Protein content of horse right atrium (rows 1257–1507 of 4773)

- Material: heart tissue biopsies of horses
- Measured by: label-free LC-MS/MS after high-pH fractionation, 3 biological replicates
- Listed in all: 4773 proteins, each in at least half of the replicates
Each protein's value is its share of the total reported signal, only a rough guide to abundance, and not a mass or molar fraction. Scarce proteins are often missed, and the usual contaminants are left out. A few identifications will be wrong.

rank	symbol	name	amount (ppm)
1257	RPL10	ribosomal protein L10	98
1258	SUGT1	SGT1, suppressor of G2 allele of SKP1 (S. cerevisiae)	98
1259	RPL35	ribosomal protein L35	98
1260	NUBPL	nucleotide binding protein-like	98
1261	PIK3R1	phosphoinositide-3-kinase, regulatory subunit 1 (alpha)	98
1262	PFDN6	prefoldin subunit 6	98
1263	PHTF2	putative homeodomain transcription factor 2	98
1264	FKBP4	FK506 binding protein 4, 59kDa	98
1265	MAPK3	mitogen-activated protein kinase 3	98
1266	ENSECAG00000006095	Uncharacterized protein	97
1267	TXN2	thioredoxin 2	97
1268	GPS1	G protein pathway suppressor 1	97
1269	CD36	CD36 molecule (thrombospondin receptor)	97
1270	ENSECAG00000002541	Uncharacterized protein	97
1271	NUDT9	nudix (nucleoside diphosphate linked moiety X)-type motif 9	96
1272	RPL34	ribosomal protein L34	96
1273	SARS	seryl-tRNA synthetase	96
1274	AP2A1	adaptor-related protein complex 2, alpha 1 subunit	96
1275	TTLL12	tubulin tyrosine ligase-like family, member 12	96
1276	HEBP1	heme binding protein 1	96
1277	FTH1	Ferritin heavy chain	96
1278	EPN2	epsin 2	96
1279	MAP3K20	Uncharacterized protein	96
1280	PARVA	parvin, alpha	95
1281	RRAS2	related RAS viral (r-ras) oncogene homolog 2	95
1282	CXADR	Uncharacterized protein	95
1283	TSN	translin	95
1284	STOML2	stomatin (EPB72)-like 2	94
1285	SNX2	sorting nexin 2	94
1286	SCFD1	sec1 family domain containing 1	94
1287	ENSECAG00000013303	Uncharacterized protein	94
1288	TMED4	transmembrane emp24 protein transport domain containing 4	94
1289	NCAM1	Uncharacterized protein	94
1290	CNN3	calponin 3, acidic	94
1291	ALDH1A3	aldehyde dehydrogenase 1 family, member A3	94
1292	MANF	mesencephalic astrocyte-derived neurotrophic factor	93
1293	MFN2	mitofusin 2	93
1294	EPB41	erythrocyte membrane protein band 4.1	93
1295	LIMS1	Uncharacterized protein	93
1296	PFN2	profilin 2	93
1297	SCRN1	secernin 1	93
1298	CHCHD2	Uncharacterized protein	93
1299	MDC1	mediator of DNA-damage checkpoint 1	93
1300	HMGCL	3-hydroxymethyl-3-methylglutaryl-CoA lyase	92
1301	LHPP	phospholysine phosphohistidine inorganic pyrophosphate phosphatase	92
1302	ARPC4	actin related protein 2/3 complex, subunit 4, 20kDa	92
1303	TACO1	translational activator of mitochondrially encoded cytochrome c oxidase I	92
1304	ENSECAG00000003398	myristoylated alanine-rich protein kinase C substrate	92
1305	PTBP1	polypyrimidine tract binding protein 1	92
1306	NFU1	NFU1 iron-sulfur cluster scaffold	91
1307	ENSECAG00000024902	Uncharacterized protein	91
1308	AHNAK	Uncharacterized protein	91
1309	PDAP1	PDGFA associated protein 1	91
1310	TANGO2	transport and golgi organization 2 homolog (Drosophila)	91
1311	NRBP1	nuclear receptor binding protein 1	91
1312	TANC1	tetratricopeptide repeat, ankyrin repeat and coiled-coil containing 1	91
1313	ARMT1	chromosome 6 open reading frame 211	90
1314	DNAJA4	DnaJ (Hsp40) homolog, subfamily A, member 4	90
1315	ARHGAP1	Rho GTPase activating protein 1	90
1316	TARS	threonyl-tRNA synthetase	90
1317	ENSA	endosulfine alpha	90
1318	ETHE1	ethylmalonic encephalopathy 1	90
1319	MLYCD	Uncharacterized protein	90
1320	BAG2	BCL2-associated athanogene 2	90
1321	LYPLA1	lysophospholipase I	90
1322	DDX19A	DEAD (Asp-Glu-Ala-Asp) box polypeptide 19A	90
1323	LYRM4	LYR motif containing 4	89
1324	RNH1	ribonuclease/angiogenin inhibitor 1	89
1325	FBLN2	fibulin 2	89
1326	RPS26	Equus caballus ribosomal protein S26 (RPS26), mRNA.	89
1327	LYPLAL1	lysophospholipase-like 1	88
1328	DHRS7B	dehydrogenase/reductase (SDR family) member 7B	88
1329	NAA15	Uncharacterized protein	88
1330	VBP1	von Hippel-Lindau binding protein 1	88
1331	IGHE	immunoglobulin heavy constant epsilon	88
1332	UPF1	UPF1 regulator of nonsense transcripts homolog (yeast)	88
1333	TMEM143	transmembrane protein 143	88
1334	LGALS3	lectin, galactoside-binding, soluble, 3	88
1335	RBMX	RNA binding motif protein, X-linked	88
1336	TAX1BP3	Tax1 (human T-cell leukemia virus type I) binding protein 3	88
1337	USP9X	ubiquitin specific peptidase 9, X-linked	88
1338	APEX1	APEX nuclease (multifunctional DNA repair enzyme) 1	87
1339	RAB1B	RAB1B, member RAS oncogene family	87
1340	PLIN3	perilipin 3	87
1341	PSMD10	Uncharacterized protein	87
1342	NAPG	N-ethylmaleimide-sensitive factor attachment protein, gamma	87
1343	VPS29	vacuolar protein sorting 29 homolog (S. cerevisiae)	87
1344	C2	complement component 2	87
1345	HEBP2	heme binding protein 2	87
1346	THNSL1	threonine synthase-like 1 (S. cerevisiae)	87
1347	CNN1	calponin 1, basic, smooth muscle	86
1348	SPEG	SPEG complex locus	86
1349	GSS	glutathione synthetase	86
1350	RPS10	ribosomal protein S10	86
1351	HSD17B8	hydroxysteroid (17-beta) dehydrogenase 8	85
1352	NEDD8	neural precursor cell expressed, developmentally down-regulated 8	85
1353	USP47	ubiquitin specific peptidase 47	85
1354	FUBP1	far upstream element (FUSE) binding protein 1	85
1355	GALM	galactose mutarotase (aldose 1-epimerase)	85
1356	EML1	echinoderm microtubule associated protein like 1	85
1357	ADPRHL2	ADP-ribosylhydrolase like 2	85
1358	NEK7	NIMA-related kinase 7	85
1359	SLIRP	SRA stem-loop interacting RNA binding protein	85
1360	PITHD1	PITH (C-terminal proteasome-interacting domain of thioredoxin-like) domain containing 1	85
1361	PPM1B	protein phosphatase, Mg2+/Mn2+ dependent, 1B	85
1362	GNB2	guanine nucleotide binding protein (G protein), beta polypeptide 2	85
1363	VASP	vasodilator-stimulated phosphoprotein	84
1364	LARS	leucyl-tRNA synthetase	84
1365	RPS23	ribosomal protein S23	84
1366	EIF3L	eukaryotic translation initiation factor 3, subunit L	84
1367	UBE3A	ubiquitin protein ligase E3A	83
1368	TMLHE	trimethyllysine hydroxylase, epsilon	83
1369	EIF3E	Eukaryotic translation initiation factor 3 subunit E	83
1370	CLPB	ClpB caseinolytic peptidase B homolog (E. coli)	83
1371	COMT	Equus caballus catechol-O-methyltransferase (COMT), transcript variant MB-COMT, mRNA.	83
1372	MAT2A	methionine adenosyltransferase II, alpha	83
1373	ACTB	Equus caballus actin, beta (ACTB), mRNA.	83
1374	NUDT3	nudix (nucleoside diphosphate linked moiety X)-type motif 3	83
1375	POR	P450 (cytochrome) oxidoreductase	83
1376	VTA1	vesicle (multivesicular body) trafficking 1	83
1377	XPO1	exportin 1	83
1378	PAFAH1B2	Platelet-activating factor acetylhydrolase I subunit beta-like protein	82
1379	FKBP2	FK506 binding protein 2, 13kDa	82
1380	TPP1	tripeptidyl peptidase I	82
1381	F9	coagulation factor IX	82
1382	COPG1	coatomer protein complex, subunit gamma 1	82
1383	VLDLR	very low density lipoprotein receptor	82
1384	GSR	glutathione reductase	82
1385	PDE1C	phosphodiesterase 1C, calmodulin-dependent 70kDa	82
1386	CPNE1	Equus caballus copine I (CPNE1), mRNA.	82
1387	RALA	v-ral simian leukemia viral oncogene homolog A (ras related)	82
1388	HECTD4	HECT domain containing E3 ubiquitin protein ligase 4	82
1389	TXNL1	thioredoxin-like 1	82
1390	RPS28	ribosomal protein S28	81
1391	PSME1	proteasome (prosome, macropain) activator subunit 1 (PA28 alpha)	81
1392	ENSECAG00000019522	Uncharacterized protein	81
1393	SCO1	SCO1 cytochrome c oxidase assembly protein	81
1394	DAP3	28S ribosomal protein S29, mitochondrial-like protein	81
1395	LASP1	LIM and SH3 protein 1	81
1396	SYNCRIP	synaptotagmin binding, cytoplasmic RNA interacting protein	80
1397	GSPT1	G1 to S phase transition 1	80
1398	ARL8B	ADP-ribosylation factor-like 8B	80
1399	RCN1	reticulocalbin 1, EF-hand calcium binding domain	80
1400	MYO18A	myosin XVIIIA	80
1401	SH3GLB1	SH3-domain GRB2-like endophilin B1	80
1402	COPS8	COP9 signalosome subunit 8	80
1403	DNAJB4	DnaJ (Hsp40) homolog, subfamily B, member 4	80
1404	G3BP2	Uncharacterized protein	80
1405	ACE	Uncharacterized protein	80
1406	MAPK12	mitogen-activated protein kinase 12	80
1407	PACSIN2	protein kinase C and casein kinase substrate in neurons 2	80
1408	GLRX	glutaredoxin (thioltransferase)	79
1409	PSMD8	proteasome (prosome, macropain) 26S subunit, non-ATPase, 8	79
1410	STXBP1	syntaxin binding protein 1	79
1411	TSNAX	Uncharacterized protein	79
1412	DST	dystonin	79
1413	WASHC3	coiled-coil domain containing 53	79
1414	SEC22B	SEC22 vesicle trafficking protein homolog B (S. cerevisiae) (gene/pseudogene)	79
1415	VARS	valyl-tRNA synthetase	79
1416	NIF3L1	NIF3 NGG1 interacting factor 3-like 1 (S. cerevisiae)	78
1417	GALK1	galactokinase 1	78
1418	RPL22	ribosomal protein L22	78
1419	RDH13	retinol dehydrogenase 13 (all-trans/9-cis)	78
1420	CTNND1	catenin (cadherin-associated protein), delta 1	78
1421	SLK	STE20-like kinase	78
1422	DHRS7C	dehydrogenase/reductase (SDR family) member 7C	78
1423	ASAH1	N-acylsphingosine amidohydrolase (acid ceramidase) 1	78
1424	PAM16	presequence translocase-associated motor 16 homolog (S. cerevisiae)	78
1425	SH3BGRL3	Equus caballus SH3 domain binding glutamic acid-rich protein like 3 (SH3BGRL3), mRNA.	78
1426	PRKG1	protein kinase, cGMP-dependent, type I	78
1427	TMEM126A	transmembrane protein 126A	77
1428	OPA3	optic atrophy 3 (autosomal recessive, with chorea and spastic paraplegia)	77
1429	HYI	hydroxypyruvate isomerase (putative)	77
1430	FUNDC2	FUN14 domain containing 2	77
1431	GSTA3	Uncharacterized protein	77
1432	NAE1	NEDD8 activating enzyme E1 subunit 1	77
1433	ENSECAG00000005194	Uncharacterized protein	77
1434	LNPK		77
1435	SAR1B	GTP-binding protein SAR1b-like protein	77
1436	KIAA0368		77
1437	PRUNE1	prune exopolyphosphatase	77
1438	MAOA	Equus caballus monoamine oxidase A (MAOA), mRNA.	77
1439	MAPK1	mitogen-activated protein kinase 1	77
1440	ACTA1	Uncharacterized protein	77
1441	ENSECAG00000023017	Uncharacterized protein	76
1442	RPLP1	Uncharacterized protein	76
1443	TBCB	tubulin folding cofactor B	76
1444	PDLIM4	PDZ and LIM domain 4	76
1445	ERP29	endoplasmic reticulum protein 29	76
1446	PRSS23	protease, serine, 23	76
1447	TMEM177	transmembrane protein 177	76
1448	HNRNPM	heterogeneous nuclear ribonucleoprotein M	76
1449	NIPSNAP1	nipsnap homolog 1 (C. elegans)	76
1450	MIEN1	migration and invasion enhancer 1	76
1451	APP	amyloid beta (A4) precursor protein	76
1452	C14orf166	chromosome 14 open reading frame 166	76
1453	SURF1	surfeit 1	75
1454	TRIM47	tripartite motif containing 47	75
1455	EXOC2	exocyst complex component 2	75
1456	SSB	Lupus La protein-like protein	75
1457	EIF5	eukaryotic translation initiation factor 5	75
1458	ME1	Malic enzyme	74
1459	RALB	v-ral simian leukemia viral oncogene homolog B	74
1460	COPB2	coatomer protein complex, subunit beta 2 (beta prime)	74
1461	C7	complement component 7	74
1462	MYCBP	Uncharacterized protein	74
1463	NDUFAF7	NADH dehydrogenase (ubiquinone) complex I, assembly factor 7	74
1464	HSPA6	heat shock 70kDa protein 6 (HSP70B)	74
1465	ENSECAG00000020230	Uncharacterized protein	74
1466	SUMO2	small ubiquitin-like modifier 4	73
1467	PSMA8	proteasome (prosome, macropain) subunit, alpha type, 8	73
1468	OAT	ornithine aminotransferase	73
1469	NPLOC4	nuclear protein localization 4 homolog (S. cerevisiae)	73
1470	MECP2	methyl CpG binding protein 2	73
1471	RNF123	ring finger protein 123	73
1472	SHMT2	serine hydroxymethyltransferase 2 (mitochondrial)	73
1473	LMAN2	lectin, mannose-binding 2	73
1474	EDF1	endothelial differentiation-related factor 1	73
1475	SERPINA3	Uncharacterized protein	73
1476	VPS13C	Uncharacterized protein	72
1477	MTPN	myotrophin	72
1478	ENSECAG00000001878	Uncharacterized protein	72
1479	PSME2	proteasome (prosome, macropain) activator subunit 2 (PA28 beta)	72
1480	DBNL	drebrin-like	72
1481	EIF3D	eukaryotic translation initiation factor 3, subunit D	72
1482	RPS18	ribosomal protein S18	72
1483	NACA	nascent polypeptide-associated complex alpha subunit	72
1484	ACOT11	acyl-CoA thioesterase 11	72
1485	PTPN23	protein tyrosine phosphatase, non-receptor type 23	72
1486	PTRH2	peptidyl-tRNA hydrolase 2	72
1487	CUL1	cullin 1	72
1488	MGST3	microsomal glutathione S-transferase 3	72
1489	JPH2	junctophilin 2	72
1490	IDE	insulin-degrading enzyme	71
1491	RAB3A	RAB3A, member RAS oncogene family	71
1492	F13A1	coagulation factor XIII, A1 polypeptide	71
1493	MFF	mitochondrial fission factor	71
1494	ABHD16A	abhydrolase domain containing 16A	71
1495	FXR1	fragile X mental retardation, autosomal homolog 1	71
1496	HERC4	HECT and RLD domain containing E3 ubiquitin protein ligase 4	71
1497	SLC16A1	Equus caballus solute carrier family 16, member 1 (monocarboxylic acid transporter 1) (SLC16A1), mRNA.	71
1498	RPL29	ribosomal protein L29	71
1499	S100A4	S100 calcium binding protein A4	70
1500	GRSF1	G-rich RNA sequence binding factor 1	70
1501	S100B	S100 calcium binding protein B	70
1502	ABLIM1	actin binding LIM protein 1	70
1503	LAMTOR1	Equus caballus ragulator complex protein LAMTOR1 (LAMTOR1), mRNA.	70
1504	ROCK2	Rho-associated, coiled-coil containing protein kinase 2	70
1505	NT5C3A	5-nucleotidase, cytosolic IIIA	70
1506	PTER	phosphotriesterase related	70
1507	RAB18	Uncharacterized protein	70